DNA fragmentation factor subunit beta (Dffb) in Mus musculus [O54788]

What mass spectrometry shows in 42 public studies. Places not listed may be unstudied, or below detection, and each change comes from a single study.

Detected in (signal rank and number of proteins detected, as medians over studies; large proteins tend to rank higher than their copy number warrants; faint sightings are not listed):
naive CD4+ T cells	rank 980 of 3800 (3 studies, 920 to 1800)
B cells	rank 1700 of 6000 (1 study)
spleen B cells	rank 2000 of 5900 (2 studies, 1900 to 2100)
activated CD4+ T cells	rank 1800 of 4600 (2 studies)
activated B cells	rank 2400 of 7800 (2 studies, 1900 to 2900)
naive CD8+ T cells	rank 1900 of 4700 (2 studies, 1500 to 2300)
CD4+ T cells	rank 2900 of 7100 (5 studies, 1300 to 4500)
marginal zone B cells	rank 2500 of 4900 (1 study)
splenic marginal zone B cells	rank 2500 of 4900 (1 study)
CD8+ T cells	rank 2900 of 6700 (6 studies, 1400 to 4600)
T cells	rank 2600 of 5100 (2 studies, 1800 to 3400)
spleen T cells	rank 2300 of 3300 (1 study)
blood myeloid cells	rank 3300 of 6000 (1 study)
peritoneal mast cells	rank 3100 of 4700 (1 study)
spleen	rank 4300 of 8200 (4 studies, 2300 to 5000)
microglia	rank 4100 of 7200 (2 studies, 3800 to 4300)
blood progenitor cells	rank 4400 of 8300 (1 study)
spinal cord macrophages	rank 4600 of 8400 (1 study)
bone marrow inflammatory monocytes	rank 4400 of 6700 (1 study)
retina	rank 4800 of 7300 (1 study)
peritoneal macrophages	rank 4600 of 6800 (1 study)
thymus	rank 5200 of 7900 (2 studies, 5200 to 5300)

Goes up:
primary B cells from mouse lymph nodes; MYCi361 vs untreated, both activated: 1.6-fold (n=3)
mouse Ba/F3 cells expressing FLT3-ITD with the insertion in the juxtamembrane domain; quizartinib (24 h) vs untreated: 2.1-fold (n=4)
decellularized extracellular matrix of colon from mice; DSS colitis day 10 vs healthy: 7-fold (n=5)
decellularized extracellular matrix of colon from mice; DSS colitis day 38 vs healthy: 5.6-fold (n=5)
decellularized extracellular matrix of colon from mice; DSS colitis day 80 vs healthy: 2.9-fold (n=5)
spleen of C57BL/6J mice; 4 weeks vs 1 week of age: 1.8-fold (n=10)

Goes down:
primary B cells from mouse lymph nodes, activated in culture; LPS + IL-4 stimulation vs naive: 4-fold (n=3)
primary B cells from mouse lymph nodes; activated vs naive: 2.9-fold (n=3)
CD19+ B cells sorted from lymph nodes of adult C57BL/6 mice; LPS and IL-4 (24 h) vs naive: 2.5-fold (n=3)
B cells purified from lymph nodes of adult C57BL/6 mice; anti-CD40 (40 h) vs naive: 2.3-fold (n=3)
B cells purified from lymph nodes of adult C57BL/6 mice; anti-CD40 + IL-4 (40 h) vs naive: 4.3-fold (n=3)
B cells purified from lymph nodes of adult C57BL/6 mice; anti-IgM (40 h) vs naive: 6.4-fold (n=3)
B cells purified from lymph nodes of adult C57BL/6 mice; anti-IgM + anti-CD40 (40 h) vs naive: 7.7-fold (n=3); this study has 2 more such comparisons
membrane fraction of bone marrow cells from INR leukemic mice co-cultured with bone marrow endothelial cells; Compound 27 Elovl1 inhibitor (7 days) vs vehicle: quantified only in 7 d vehicle (n=3)
primary CD4+ T cells from mice transduced with an empty vector; CD3/CD28 activation for 48 h vs non-stimulated, empty vector: 1.6-fold (n=4)
CD8+ T cells from wild-type mice; CD3/CD28 stimulation for 48 h vs not stimulated, Foxk1 knockout: 4-fold (n=4)
EpCAM+ colonic epithelial cells sorted from distal colon of C57BL/6 mice; wild-type C. rodentium-attached cells (6 dpi) vs uninfected: 3.5-fold (n=3)
EpCAM+ colonic epithelial cells sorted from distal colon of C57BL/6 mice; CRM12 C. rodentium-attached cells (6 dpi) vs uninfected: 2.7-fold (n=3)
naive CD4+ T cells purified from spleens of mice; 24 h activation with anti-CD3/CD28 vs resting, young mice: 2.2-fold (n=3)
flow-sorted splenic CD4+ T cells from Plasmodium chabaudi-infected mice at day 6 of infection; activated (CD11a-positive) vs control (CD11a-negative) CD4+ T cells, in P2rx7 knockout mice: quantified only in P2rx7-/- control (n=3)
subcutaneous white adipose tissue of male C57BL/6J mice; cold (5 °C) vs thermoneutral (30 °C), 3 weeks: 2.4-fold (n=5)

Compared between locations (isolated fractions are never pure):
Mus musculus; thymus vs spleen: 2.3-fold lower (n=3)

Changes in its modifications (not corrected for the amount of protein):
S150 phosphorylation (O54788): mouse mammary tumour cells with a conditional p38a (Mapk14) allele, SILAC-labelled cultures, phosphopeptide-enriched; p38a deletion (4-hydroxytamoxifen) vs ethanol vehicle: 3.2-fold lower (n=7)